Title: LOC115582874 – Complement C3-like in Sparus aurata [A0A671YQN5]

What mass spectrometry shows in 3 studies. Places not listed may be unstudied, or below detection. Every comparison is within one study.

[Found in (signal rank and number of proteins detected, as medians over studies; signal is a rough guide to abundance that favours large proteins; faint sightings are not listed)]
• liver; #25 of 1600 (1 study)
• skin mucus; #77 of 3000 (1 study)

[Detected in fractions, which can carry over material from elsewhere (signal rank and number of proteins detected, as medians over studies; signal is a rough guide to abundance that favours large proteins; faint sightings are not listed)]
• blood plasma, depleted of abundant proteins; #5 of 210 (1 study)
• blood plasma, depleted of abundant proteins (Sparus aurata with Sparicotyle chrysophrii); #5 of 210 (1 study)